SPN1, Transcription factor SPN1, Saccharomyces cerevisiae

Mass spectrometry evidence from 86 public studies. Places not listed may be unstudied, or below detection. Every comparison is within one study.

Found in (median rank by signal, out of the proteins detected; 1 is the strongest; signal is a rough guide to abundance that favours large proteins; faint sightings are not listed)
- cultured cells; rank 880 of 3200 (75 studies, middle half 660 to 1100)
- colonies; rank 930 of 2500 (1 study)
- meiotic cells; rank 970 of 2600 (1 study)

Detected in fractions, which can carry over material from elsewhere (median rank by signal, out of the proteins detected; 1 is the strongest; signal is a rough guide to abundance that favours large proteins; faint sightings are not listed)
- cultured cells, chromatin; rank 380 of 4300 (2 studies, 250 to 520)
- cultured cells, crude membranes; rank 650 of 3500 (1 study)
- cultured cells, nucleus; rank 810 of 3400 (2 studies, 750 to 870)

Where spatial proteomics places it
- nucleus; yeast cells

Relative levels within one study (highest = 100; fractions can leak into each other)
- fractions of cultured cells: crude membranes 100, whole 97, carbonate-washed membranes 60, ER membranes, Rtn1 immunoisolation 50
- fractions of cultured cells: cytosol 100, 1,000 g pellet 75, 78,000 g pellet 72, 3,000 g pellet 59, down to 12,000 g pellet 37

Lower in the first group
- 46 °C for 30 min vs 25 °C [soluble fraction of Saccharomyces cerevisiae cultures]: 2.9-fold (n=3)
- Zeocin vs untreated, in wild-type cells [chromatin fraction of alpha-factor G1-arrested Saccharomyces cerevisiae cells]: 1.6-fold (n=3)

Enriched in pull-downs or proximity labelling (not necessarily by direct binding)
- Pat1-TAP pull-down vs total extract [TAP-tag purifications from Saccharomyces cerevisiae cells vs total protein extract of Saccharomyces cerevisiae cells]: 4.3-fold (n=3)

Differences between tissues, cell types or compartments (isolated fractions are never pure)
- Elo3-isolated ER membranes vs whole cell lysate [Saccharomyces cerevisiae cells expressing Elo3 bait grown in SCD complete medium]: 1.5-fold lower (n=3)
- Rtn1-isolated ER membranes vs whole cell lysate [Saccharomyces cerevisiae cells expressing Rtn1 bait grown in SCD complete medium]: 1.4-fold lower (n=3)

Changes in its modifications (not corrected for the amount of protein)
- S118 phosphorylation (Q06505): nitrogen starvation vs exponential growth, wild type [Saccharomyces cerevisiae wild-type cells grown in synthetic dextrose complete medium]: 2.1-fold higher (n=6)
- S118 and/or S122 phosphorylation (Q06505): 8 days of starvation vs exponential growth, both untreated [Saccharomyces cerevisiae cells grown in SD medium]: quantified only in day 8 untreated (n=3)
- S23 phosphorylation (Q06505): starvation vs exponential growth [Saccharomyces cerevisiae BY4741 cells]: 2.8-fold lower (n=2)
- S40 phosphorylation (Q06505): nitrogen starvation vs exponential growth, wild type [Saccharomyces cerevisiae wild-type cells grown in synthetic dextrose complete medium]: 1.6-fold higher (n=6)
- S72 phosphorylation (Q06505): starvation vs exponential growth [Saccharomyces cerevisiae BY4741 cells]: 3.2-fold higher (n=2)
- S89 phosphorylation (Q06505): starvation vs exponential growth [Saccharomyces cerevisiae BY4741 cells]: 1.7-fold lower (n=2)
- T120 phosphorylation (Q06505): 8 days of starvation vs exponential growth, both untreated [Saccharomyces cerevisiae cells grown in SD medium]: quantified only in day 8 untreated (n=3)
- T15 phosphorylation (Q06505): rapamycin for 1 h vs untreated, in npr1 deletion cells [Saccharomyces cerevisiae cells grown in synthetic dextrose complete medium]: 2-fold higher (n=3)
- T15 phosphorylation (Q06505): nitrogen starvation vs exponential growth, wild type [Saccharomyces cerevisiae wild-type cells grown in synthetic dextrose complete medium]: 1.6-fold higher (n=6)